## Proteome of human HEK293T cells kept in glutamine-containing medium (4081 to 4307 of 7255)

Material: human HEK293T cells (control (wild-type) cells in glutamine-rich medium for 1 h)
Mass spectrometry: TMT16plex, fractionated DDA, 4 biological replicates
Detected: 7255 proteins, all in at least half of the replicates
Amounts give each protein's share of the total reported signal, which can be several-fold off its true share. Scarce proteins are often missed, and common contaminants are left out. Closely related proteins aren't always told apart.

4081. Small ribosomal subunit protein uS12m (MRPS12) [O15235]: 29 ppm
4082. E3 ubiquitin-protein ligase NEDD4-like (NEDD4L) [Q96PU5]: 29 ppm
4083. Retinoic acid-induced protein 1 (RAI1) [Q7Z5J4]: 29 ppm
4084. 14-3-3 protein sigma (SFN) [P31947]: 29 ppm
4085. Disks large homolog 5 (DLG5) [Q8TDM6]: 29 ppm
4086. Lysine-specific histone demethylase 2 (KDM1B) [Q8NB78]: 29 ppm
4087. tRNA (carboxymethyluridine(34)-5-O)-methyltransferase ALKBH8 (ALKBH8) [Q96BT7]: 29 ppm
4088. ATPase family AAA domain-containing protein 2B (ATAD2B) [Q9ULI0]: 29 ppm
4089. Pre-mRNA-splicing factor CWC25 homolog (CWC25) [Q9NXE8]: 28 ppm
4090. U5 small nuclear ribonucleoprotein TSSC4 (TSSC4) [Q9Y5U2]: 28 ppm
4091. Ras-related protein Rab-24 (RAB24) [Q969Q5]: 28 ppm
4092. Biotin--protein ligase (HLCS) [P50747]: 28 ppm
4093. Gem-associated protein 7 (GEMIN7) [Q9H840]: 28 ppm
4094. TBC1 domain family member 23 (TBC1D23) [Q9NUY8]: 28 ppm
4095. F-box only protein 30 (FBXO30) [Q8TB52]: 28 ppm
4096. CD276 antigen (CD276) [Q5ZPR3]: 28 ppm
4097. Constitutive coactivator of peroxisome proliferator-activated receptor gamma (FAM120B) [Q96EK7]: 28 ppm
4098. WD repeat and FYVE domain-containing protein 1 (WDFY1) [Q8IWB7]: 28 ppm
4099. Transcription initiation factor TFIID subunit 9B (TAF9B) [Q9HBM6]: 28 ppm
4100. Histone deacetylase complex subunit SAP130 (SAP130) [Q9H0E3]: 28 ppm
4101. All-trans retinoic acid-induced differentiation factor (ATRAID) [Q6UW56]: 28 ppm
4102. Methyltransferase-like 26 (METTL26) [Q96S19]: 28 ppm
4103. Protein C10 (C12orf57) [Q99622]: 28 ppm
4104. Zinc finger protein 830 (ZNF830) [Q96NB3]: 28 ppm
4105. mRNA-decapping enzyme 1B (DCP1B) [Q8IZD4]: 28 ppm
4106. Inactive hydroxysteroid dehydrogenase-like protein 1 (HSDL1) [Q3SXM5]: 28 ppm
4107. Syntaxin-10 (STX10) [O60499]: 28 ppm
4108. Zinc finger protein 384 (ZNF384) [Q8TF68]: 28 ppm
4109. BCL-6 corepressor-like protein 1 (BCORL1) [Q5H9F3]: 28 ppm
4110. Retinoic acid receptor RXR-beta (RXRB) [P28702]: 28 ppm
4111. Alpha-catulin (CTNNAL1) [Q9UBT7]: 28 ppm
4112. Thiol S-methyltransferase TMT1B (TMT1B) [Q6UX53]: 28 ppm
4113. Bisphosphoglycerate mutase (BPGM) [P07738]: 28 ppm
4114. rRNA N(6)-adenosine-methyltransferase METTL5 (METTL5) [Q9NRN9]: 28 ppm
4115. Peroxisomal membrane protein 2 (PXMP2) [Q9NR77]: 28 ppm
4116. Tudor domain-containing protein 7 (TDRD7) [Q8NHU6]: 28 ppm
4117. Alpha-mannosidase 2 (MAN2A1) [Q16706]: 28 ppm
4118. Phosducin-like protein (PDCL) [Q13371]: 28 ppm
4119. AT-rich interactive domain-containing protein 1B (ARID1B) [Q8NFD5]: 28 ppm
4120. Cytochrome c oxidase assembly factor 5 (COA5) [Q86WW8]: 28 ppm
4121. ADP-dependent glucokinase (ADPGK) [Q9BRR6]: 28 ppm
4122. Protein TMED8 (TMED8) [Q6PL24]: 28 ppm
4123. Peptide deformylase, mitochondrial (PDF) [Q9HBH1]: 28 ppm
4124. Zinc finger protein 644 (ZNF644) [Q9H582]: 28 ppm
4125. Proteasome maturation protein (POMP) [Q9Y244]: 28 ppm
4126. Protein MMS22-like (MMS22L) [Q6ZRQ5]: 28 ppm
4127. Rab-3A-interacting protein (RAB3IP) [Q96QF0]: 28 ppm
4128. Endoplasmic reticulum protein SC65 (P3H4) [Q92791]: 28 ppm
4129. NF-kappa-B inhibitor-interacting Ras-like protein 2 (NKIRAS2) [Q9NYR9]: 28 ppm
4130. Serine/threonine-protein phosphatase 4 regulatory subunit 1 (PPP4R1) [Q8TF05]: 28 ppm
4131. WASH complex subunit 3 (WASHC3) [Q9Y3C0]: 28 ppm
4132. Transcription initiation factor TFIID subunit 2 (TAF2) [Q6P1X5]: 28 ppm
4133. SPATS2-like protein (SPATS2L) [Q9NUQ6]: 28 ppm
4134. Acetyl-coenzyme A synthetase 2-like, mitochondrial (ACSS1) [Q9NUB1]: 28 ppm
4135. Zinc finger protein-like 1 (ZFPL1) [O95159]: 28 ppm
4136. Mediator of RNA polymerase II transcription subunit 12 (MED12) [Q93074]: 28 ppm
4137. LisH domain-containing protein ARMC9 (ARMC9) [Q7Z3E5]: 28 ppm
4138. Interferon regulatory factor 3 (IRF3) [Q14653]: 28 ppm
4139. Neuron navigator 1 (NAV1) [Q8NEY1]: 28 ppm
4140. GPN-loop GTPase 3 (GPN3) [Q9UHW5]: 28 ppm
4141. Sodium bicarbonate cotransporter 3 (SLC4A7) [Q9Y6M7]: 28 ppm
4142. Target of rapamycin complex subunit LST8 (MLST8) [Q9BVC4]: 28 ppm
4143. E3 ubiquitin-protein ligase UBR1 (UBR1) [Q8IWV7]: 28 ppm
4144. Sulfiredoxin-1 (SRXN1) [Q9BYN0]: 28 ppm
4145. CCN family member 1 (CCN1) [O00622]: 28 ppm
4146. Sororin (CDCA5) [Q96FF9]: 27 ppm
4147. 1-phosphatidylinositol 4,5-bisphosphate phosphodiesterase gamma-2 (PLCG2) [P16885]: 27 ppm
4148. Nuclear nucleic acid-binding protein C1D (C1D) [Q13901]: 27 ppm
4149. Steroid receptor RNA activator 1 (SRA1) [Q9HD15]: 27 ppm
4150. Acyl-CoA-binding domain-containing protein 6 (ACBD6) [Q9BR61]: 27 ppm
4151. Trans-3-hydroxy-L-proline dehydratase (L3HYPDH) [Q96EM0]: 27 ppm
4152. Palmitoyltransferase ZDHHC5 (ZDHHC5) [Q9C0B5]: 27 ppm
4153. Rho-related GTP-binding protein RhoG (RHOG) [P84095]: 27 ppm
4154. CDP-diacylglycerol--inositol 3-phosphatidyltransferase (CDIPT) [O14735]: 27 ppm
4155. Iron-sulfur cluster transfer protein NUBPL (NUBPL) [Q8TB37]: 27 ppm
4156. Treslin (TICRR) [Q7Z2Z1]: 27 ppm
4157. Vitamin K epoxide reductase complex subunit 1 (VKORC1) [Q9BQB6]: 27 ppm
4158. Protein deacetylase HDAC6 (HDAC6) [Q9UBN7]: 27 ppm
4159. Serine/threonine-protein phosphatase 2A 56 kDa regulatory subunit gamma isoform (PPP2R5C) [Q13362]: 27 ppm
4160. Serine/threonine-protein phosphatase 4 catalytic subunit (PPP4C) [P60510]: 27 ppm
4161. Endonuclease III-like protein 1 (NTHL1) [P78549]: 27 ppm
4162. DNA-directed RNA polymerase III subunit RPC6 (POLR3F) [Q9H1D9]: 27 ppm
4163. Zinc finger protein 592 (ZNF592) [Q92610]: 27 ppm
4164. B-cell lymphoma/leukemia 10 (BCL10) [O95999]: 27 ppm
4165. Transmembrane protein 181 (TMEM181) [Q9P2C4]: 27 ppm
4166. Histone H2A type 2-B (H2AC21) [Q8IUE6]: 27 ppm
4167. Son of sevenless homolog 1 (SOS1) [Q07889]: 27 ppm
4168. UPF0461 protein C5orf24 (C5orf24) [Q7Z6I8]: 27 ppm
4169. RNA-binding motif, single-stranded-interacting protein 1 (RBMS1) [P29558]: 27 ppm
4170. tRNA (guanine-N(7)-)-methyltransferase non-catalytic subunit WDR4 (WDR4) [P57081]: 27 ppm
4171. Ubiquitin-conjugating enzyme E2 G2 (UBE2G2) [P60604]: 27 ppm
4172. Exosome complex component RRP46 (EXOSC5) [Q9NQT4]: 27 ppm
4173. HAUS augmin-like complex subunit 2 (HAUS2) [Q9NVX0]: 27 ppm
4174. Phosphatidylinositol 5-phosphate 4-kinase type-2 alpha (PIP4K2A) [P48426]: 27 ppm
4175. Presenilin-associated rhomboid-like protein, mitochondrial (PARL) [Q9H300]: 27 ppm
4176. Polypyrimidine tract-binding protein 2 (PTBP2) [Q9UKA9]: 27 ppm
4177. WD repeat domain-containing protein 83 (WDR83) [Q9BRX9]: 27 ppm
4178. ATP synthase peripheral stalk subunit F6, mitochondrial (ATP5PF) [P18859]: 27 ppm
4179. Ribonuclease P protein subunit p29 (POP4) [O95707]: 27 ppm
4180. Ran-binding protein 6 (RANBP6) [O60518]: 27 ppm
4181. Glycerophosphodiester phosphodiesterase 1 (GDE1) [Q9NZC3]: 27 ppm
4182. UDP-glucose 4-epimerase (GALE) [Q14376]: 27 ppm
4183. Trinucleotide repeat-containing gene 6B protein (TNRC6B) [Q9UPQ9]: 27 ppm
4184. Dr1-associated corepressor (DRAP1) [Q14919]: 27 ppm
4185. Exosome complex component RRP41 (EXOSC4) [Q9NPD3]: 27 ppm
4186. Heat shock 70 kDa protein 12A (HSPA12A) [O43301]: 27 ppm
4187. Armadillo repeat-containing X-linked protein 3 (ARMCX3) [Q9UH62]: 27 ppm
4188. Surfeit locus protein 2 (SURF2) [Q15527]: 27 ppm
4189. Tetratricopeptide repeat protein 33 (TTC33) [Q6PID6]: 27 ppm
4190. Signal transducing adapter molecule 2 (STAM2) [O75886]: 27 ppm
4191. Desmocollin-2 (DSC2) [Q02487]: 27 ppm
4192. Disks large homolog 3 (DLG3) [Q92796]: 27 ppm
4193. E3 ubiquitin-protein ligase TRIM4 (TRIM4) [Q9C037]: 27 ppm
4194. Nuclear envelope integral membrane protein 1 (NEMP1) [O14524]: 27 ppm
4195. Apoptotic protease-activating factor 1 (APAF1) [O14727]: 27 ppm
4196. General transcription factor IIH subunit 4 (GTF2H4) [Q92759]: 27 ppm
4197. Tissue alpha-L-fucosidase (FUCA1) [P04066]: 27 ppm
4198. Lys-63-specific deubiquitinase BRCC36 (BRCC3) [P46736]: 27 ppm
4199. Beta-arrestin-2 (ARRB2) [P32121]: 27 ppm
4200. Uncharacterized protein C1orf122 (C1orf122) [Q6ZSJ8]: 27 ppm
4201. Glutamine--fructose-6-phosphate aminotransferase [isomerizing] 2 (GFPT2) [O94808]: 27 ppm
4202. Integrator complex subunit 5 (INTS5) [Q6P9B9]: 27 ppm
4203. UPF0598 protein C8orf82 (C8orf82) [Q6P1X6]: 27 ppm
4204. Bromodomain-containing protein 7 (BRD7) [Q9NPI1]: 27 ppm
4205. 55 kDa erythrocyte membrane protein (MPP1) [Q00013]: 27 ppm
4206. Galactose mutarotase (GALM) [Q96C23]: 27 ppm
4207. Adenosine 5'-monophosphoramidase HINT3 (HINT3) [Q9NQE9]: 26 ppm
4208. Calpain-7 (CAPN7) [Q9Y6W3]: 26 ppm
4209. Probable ATP-dependent RNA helicase DDX28 (DDX28) [Q9NUL7]: 26 ppm
4210. WD repeat-containing protein 7 (WDR7) [Q9Y4E6]: 26 ppm
4211. E3 SUMO-protein ligase ZBED1 (ZBED1) [O96006]: 26 ppm
4212. RCC1-like G exchanging factor-like protein (RCC1L) [Q96I51]: 26 ppm
4213. Zinc finger HIT domain-containing protein 3 (ZNHIT3) [Q15649]: 26 ppm
4214. UPF0696 protein C11orf68 (C11orf68) [Q9H3H3]: 26 ppm
4215. Zinc finger MIZ domain-containing protein 1 (ZMIZ1) [Q9ULJ6]: 26 ppm
4216. Focadhesin (FOCAD) [Q5VW36]: 26 ppm
4217. MIF4G domain-containing protein (MIF4GD) [A9UHW6]: 26 ppm
4218. RNA polymerase II subunit A C-terminal domain phosphatase (CTDP1) [Q9Y5B0]: 26 ppm
4219. CREB-regulated transcription coactivator 1 (CRTC1) [Q6UUV9]: 26 ppm
4220. Ankyrin repeat and SOCS box protein 6 (ASB6) [Q9NWX5]: 26 ppm
4221. Homologous-pairing protein 2 homolog (PSMC3IP) [Q9P2W1]: 26 ppm
4222. G-protein-signaling modulator 1 (GPSM1) [Q86YR5]: 26 ppm
4223. Zinc finger C3HC-type protein 1 (ZC3HC1) [Q86WB0]: 26 ppm
4224. Zinc finger protein 48 (ZNF48) [Q96MX3]: 26 ppm
4225. TBC1 domain family member 2B (TBC1D2B) [Q9UPU7]: 26 ppm
4226. CUE domain-containing protein 2 (CUEDC2) [Q9H467]: 26 ppm
4227. CCHC-type zinc finger nucleic acid binding protein (CNBP) [P62633]: 26 ppm
4228. tRNA N6-adenosine threonylcarbamoyltransferase (OSGEP) [Q9NPF4]: 26 ppm
4229. ATPase PAAT (PAAT) [Q9H8K7]: 26 ppm
4230. Numb-like protein (NUMBL) [Q9Y6R0]: 26 ppm
4231. Transcription elongation factor SPT4 (SUPT4H1) [P63272]: 26 ppm
4232. Serine/threonine-protein kinase RIO2 (RIOK2) [Q9BVS4]: 26 ppm
4233. Pre-B-cell leukemia transcription factor 1 (PBX1) [P40424]: 26 ppm
4234. Snurportin-1 (SNUPN) [O95149]: 26 ppm
4235. Colorectal mutant cancer protein (MCC) [P23508]: 26 ppm
4236. Supervillin (SVIL) [O95425]: 26 ppm
4237. Transcription initiation factor TFIID subunit 10 (TAF10) [Q12962]: 26 ppm
4238. Cytochrome c oxidase assembly protein COX11, mitochondrial (COX11) [Q9Y6N1]: 26 ppm
4239. Cyclic AMP-responsive element-binding protein 1 (CREB1) [P16220]: 26 ppm
4240. Paired amphipathic helix protein Sin3b (SIN3B) [O75182]: 26 ppm
4241. Unconventional myosin-IXb (MYO9B) [Q13459]: 26 ppm
4242. Stomatin (STOM) [P27105]: 26 ppm
4243. Mitochondrial import inner membrane translocase subunit Tim17-B (TIMM17B) [O60830]: 26 ppm
4244. Ras-related protein Rab-31 (RAB31) [Q13636]: 26 ppm
4245. Polyribonucleotide 5'-hydroxyl-kinase Clp1 (CLP1) [Q92989]: 26 ppm
4246. Small ribosomal subunit protein uS14m (MRPS14) [O60783]: 26 ppm
4247. Rap guanine nucleotide exchange factor 6 (RAPGEF6) [Q8TEU7]: 26 ppm
4248. ADP-ribosylation factor-like protein 2-binding protein (ARL2BP) [Q9Y2Y0]: 26 ppm
4249. Ubiquitin-associated domain-containing protein 1 (UBAC1) [Q9BSL1]: 26 ppm
4250. Oxidoreductase NAD-binding domain-containing protein 1 (OXNAD1) [Q96HP4]: 26 ppm
4251. Zinc fingers and homeoboxes protein 1 (ZHX1) [Q9UKY1]: 26 ppm
4252. Adenomatous polyposis coli protein (APC) [P25054]: 26 ppm
4253. Copine-2 (CPNE2) [Q96FN4]: 26 ppm
4254. Male-specific lethal 1 homolog (MSL1) [Q68DK7]: 26 ppm
4255. Torsin-1A-interacting protein 2 (TOR1AIP2) [Q8NFQ8]: 26 ppm
4256. Zinc finger protein 280C (ZNF280C) [Q8ND82]: 25 ppm
4257. Protein YIPF4 (YIPF4) [Q9BSR8]: 25 ppm
4258. Homologous recombination OB-fold protein (HROB) [Q8N3J3]: 25 ppm
4259. Adenylyltransferase and sulfurtransferase MOCS3 (MOCS3) [O95396]: 25 ppm
4260. Mitochondrial tRNA methylthiotransferase CDK5RAP1 (CDK5RAP1) [Q96SZ6]: 25 ppm
4261. Dehydrodolichyl diphosphate synthase complex subunit DHDDS (DHDDS) [Q86SQ9]: 25 ppm
4262. UPF0449 protein C19orf25 (C19orf25) [Q9UFG5]: 25 ppm
4263. DNA-dependent metalloprotease SPRTN (SPRTN) [Q9H040]: 25 ppm
4264. V-type proton ATPase subunit S1 (ATP6AP1) [Q15904]: 25 ppm
4265. Probable E3 ubiquitin-protein ligase IRF2BPL (IRF2BPL) [Q9H1B7]: 25 ppm
4266. E3 SUMO-protein ligase PIAS1 (PIAS1) [O75925]: 25 ppm
4267. Protein MCM10 homolog (MCM10) [Q7L590]: 25 ppm
4268. E3 ubiquitin-protein ligase ZFP91 (ZFP91) [Q96JP5]: 25 ppm
4269. Acyl-CoA 6-desaturase (FADS2) [O95864]: 25 ppm
4270. GSK3B-interacting protein (GSKIP) [Q9P0R6]: 25 ppm
4271. M-phase phosphoprotein 8 (MPHOSPH8) [Q99549]: 25 ppm
4272. RNA/RNP complex-1-interacting phosphatase (DUSP11) [O75319]: 25 ppm
4273. Copper homeostasis protein cutC homolog (CUTC) [Q9NTM9]: 25 ppm
4274. Dual specificity protein phosphatase 12 (DUSP12) [Q9UNI6]: 25 ppm
4275. Protein-glutamine gamma-glutamyltransferase 2 (TGM2) [P21980]: 25 ppm
4276. Ras-related protein Rab-6B (RAB6B) [Q9NRW1]: 25 ppm
4277. Calmodulin-regulated spectrin-associated protein 3 (CAMSAP3) [Q9P1Y5]: 25 ppm
4278. Chromobox protein homolog 2 (CBX2) [Q14781]: 25 ppm
4279. Coiled-coil domain-containing protein 134 (CCDC134) [Q9H6E4]: 25 ppm
4280. NADH dehydrogenase [ubiquinone] 1 alpha subcomplex subunit 3 (NDUFA3) [O95167]: 25 ppm
4281. Mitochondrial import inner membrane translocase subunit Tim9 (TIMM9) [Q9Y5J7]: 25 ppm
4282. Protein disulfide-isomerase A5 (PDIA5) [Q14554]: 25 ppm
4283. MAP/microtubule affinity-regulating kinase 3 (MARK3) [P27448]: 25 ppm
4284. Amyloid-beta precursor protein (APP) [P05067]: 25 ppm
4285. G patch domain-containing protein 11 (GPATCH11) [Q8N954]: 25 ppm
4286. Proline-serine-threonine phosphatase-interacting protein 2 (PSTPIP2) [Q9H939]: 25 ppm
4287. Aftiphilin (AFTPH) [Q6ULP2]: 25 ppm
4288. PRA1 family protein 3 (ARL6IP5) [O75915]: 25 ppm
4289. Phosphatidylinositol-3,5-bisphosphate 3-phosphatase MTMR2 (MTMR2) [Q13614]: 25 ppm
4290. Ubiquitin carboxyl-terminal hydrolase 32 (USP32) [Q8NFA0]: 25 ppm
4291. Mitochondrial tRNA-specific 2-thiouridylase 1 (TRMU) [O75648]: 25 ppm
4292. Beta-synuclein (SNCB) [Q16143]: 25 ppm
4293. PDZ and LIM domain protein 2 (PDLIM2) [Q96JY6]: 25 ppm
4294. Mitochondrial fission process protein 1 (MTFP1) [Q9UDX5]: 25 ppm
4295. Selenocysteine insertion sequence-binding protein 2 (SECISBP2) [Q96T21]: 25 ppm
4296. STAM-binding protein (STAMBP) [O95630]: 25 ppm
4297. MICOS complex subunit MIC27 (APOOL) [Q6UXV4]: 25 ppm
4298. F-box only protein 28 (FBXO28) [Q9NVF7]: 25 ppm
4299. COMM domain-containing protein 5 (COMMD5) [Q9GZQ3]: 25 ppm
4300. Bis(5'-adenosyl)-triphosphatase ENPP4 (ENPP4) [Q9Y6X5]: 25 ppm
4301. Terminal uridylyltransferase 7 (TUT7) [Q5VYS8]: 25 ppm
4302. tRNA-splicing endonuclease subunit Sen34 (TSEN34) [Q9BSV6]: 25 ppm
4303. Ubiquitin carboxyl-terminal hydrolase 3 (USP3) [Q9Y6I4]: 25 ppm
4304. A-kinase anchor protein 17A (AKAP17A) [Q02040]: 25 ppm
4305. Beta-enolase (ENO3) [P13929]: 25 ppm
4306. Lathosterol oxidase (SC5D) [O75845]: 25 ppm
4307. WD repeat-containing protein 54 (WDR54) [Q9H977]: 25 ppm